# Inhibin beta E chain (INHBE) in Homo sapiens

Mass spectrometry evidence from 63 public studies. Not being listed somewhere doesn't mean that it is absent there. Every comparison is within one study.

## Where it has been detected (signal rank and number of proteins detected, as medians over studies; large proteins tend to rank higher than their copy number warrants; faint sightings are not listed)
• liver spheroids  #600 of 3600 (2 studies, 440 to 750)
• adrenal gland  #880 of 6300 (1 study)
• NCI-H660 cells  #1100 of 9500 (1 study)
• glomeruli  #740 of 3800 (2 studies, 690 to 790)
• glomerulus  #730 of 1800 (4 studies, 510 to 1700)
• blood plasma  #610 of 920 (2 studies, 590 to 640)
• kidney  #1700 of 4500 (1 study)
• hepatocyte spheroids  #1800 of 3400 (2 studies, 1600 to 2000)
• liver  #2400 of 5000 (12 studies, middle half 1600 to 2800)
• heart  #2500 of 4200 (1 study)
• aortic valve  #2600 of 3800 (1 study)
• Hep3B2.1-7 cells  #3500 of 6600 (1 study)
• KMS-34 cells  #3000 of 4700 (1 study)
• cerebral organoids  #3700 of 6100 (1 study)
• iPSC-derived neurons  #4300 of 8100 (2 studies, 3500 to 5200)
• metastatic pancreatic ductal adenocarcinoma tumor  #4100 of 7000 (1 study)
• HepG2 cells  #4000 of 6400 (2 studies, 1600 to 6400)
• Huh7 cells (Homo sapiens with SARS coronavirus)  #4100 of 6500 (1 study)
• kidney tubulointerstitium  #4300 of 6800 (1 study)
• SNU-423 cells  #4300 of 6600 (1 study)
• COR-L24 cells  #4900 of 8500 (1 study)
• Huh7 cells  #4300 of 6500 (1 study)
• embryonic stem cells  #4600 of 7200 (1 study)
• D283 Med cells  #5900 of 9600 (1 study)
• NCI-H929 cells  #5800 of 8500 (1 study)
• induced pluripotent stem cells  #6500 of 9600 (1 study)
• embryoid bodies  #6500 of 9500 (1 study)

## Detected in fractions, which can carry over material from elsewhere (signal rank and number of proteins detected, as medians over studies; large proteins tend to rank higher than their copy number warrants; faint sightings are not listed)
• MIHA cells, extracellular vesicles  #300 of 1800 (1 study)
• iPSC-derived cortical neurons, insoluble fraction  #470 of 3200 (1 study)
• blood plasma, depleted of abundant proteins  #550 of 2200 (2 studies, 460 to 630)
• iPSC-derived cardiac fibroblast matrix, decellularized extracellular matrix  #1400 of 5700 (1 study)

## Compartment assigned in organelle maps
• nucleus (UniProt gives secreted)  NCI-H2009 cells

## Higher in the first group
• 3D culture vs 2D culture — human C3A hepatocellular carcinoma cells — 2.8x (n=3)
• diclofenac plus interleukin-6 vs interleukin-6 alone — human HepG2 hepatoma cells — 2.5x (n=3)
• PRMT6 knockout vs wild type — human HepG2 cells — 1.5x (n=3)
• 10 mM FAC vs untreated — human Huh7 hepatoma cells — 4.2x (n=4)
• 1 mM FAC with copper vs untreated — human Huh7 hepatoma cells — 1.7x (n=4)
• 10 mM FAC with copper vs untreated — human Huh7 hepatoma cells — 4.2x (n=4)
• differentiation time point 10 vs time point 1 — human iPSC-derived NGN2-induced glutamatergic neurons — 8.4x (n=2)
• day 1 vs day 0 of neuronal differentiation — H9 human embryonic stem cells differentiating into induced neurons by NGN2 induction — 4.2x (n=2)
• day 2 vs day 0 of neuronal differentiation — H9 human embryonic stem cells differentiating into induced neurons by NGN2 induction — 2.8x (n=2)
• day 4 vs day 0 of neuronal differentiation — H9 human embryonic stem cells differentiating into induced neurons by NGN2 induction — 3.4x (n=2)
• day 6 vs day 0 of neuronal differentiation — H9 human embryonic stem cells differentiating into induced neurons by NGN2 induction — 4.2x (n=2); this study has 3 more such comparisons
• day 7 of neuronal induction vs undifferentiated iPSCs — human iPSC-derived cells carrying doxycycline-inducible NGN2, cultured feeder-free — quantified only in Day 7 neurons (n=3)
• day 3 of neuronal differentiation vs undifferentiated iPSCs — human KOLF2.1J iPSCs differentiated into neurons in culture — 6.6x (n=5)
• day 7 of neuronal differentiation vs undifferentiated iPSCs — human KOLF2.1J iPSCs differentiated into neurons in culture — 8.8x (n=5)
• day 10 of neuronal differentiation vs undifferentiated iPSCs — human KOLF2.1J iPSCs differentiated into neurons in culture — 12x (n=5)
• day 14 of neuronal differentiation vs undifferentiated iPSCs — human KOLF2.1J iPSCs differentiated into neurons in culture — 15x (n=5); this study has 2 more such comparisons
• CDS2 knockout vs control sgRNA — human K562 leukemia cells — 4.5x (n=4)
• severe alcohol-related hepatitis vs healthy liver — RIPA-insoluble protein fraction of human liver tissue — 3.1x (n=11)

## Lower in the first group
• adrenocortical tumour vs normal adrenal tissue — adrenal gland tissue from children — 2.6x (n=32)
• serum-free substitute vs fetal bovine serum at seeding, 1 week culture — 3D spheroids of primary human hepatocytes — 2.7x (n=4)
• serum-free substitute vs fetal bovine serum at seeding, 2 weeks culture — 3D spheroids of primary human hepatocytes — 4.1x (n=4)
• serum-free substitute vs fetal bovine serum at seeding, 3 weeks culture — 3D spheroids of primary human hepatocytes — 1.6x (n=4)
• HSV-1 (MOI 1, 5 days) vs mock infection — human iPSC-derived (KOLF2.1J) neurons differentiated for 21 days — 1.7x (n=3)
• hepatocellular carcinoma tumor vs adjacent non-tumorous liver — immune cell-depleted cell pellets (tumor, hepatocyte and stromal cells) from liver tissue of patients with hepatocellular carcinoma — 6.7x (n=29)
• JNJ-64619178 plus indisulam (96 h) vs DMSO — human PSN1 pancreatic cancer cells — 2.2x (n=8)

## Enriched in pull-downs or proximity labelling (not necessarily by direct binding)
• His-VHHp62 pull-down vs beads without VHHp62 — anti-His magnetic bead pull-downs from lysates of human Huh7 cells — 3.4x (n=3)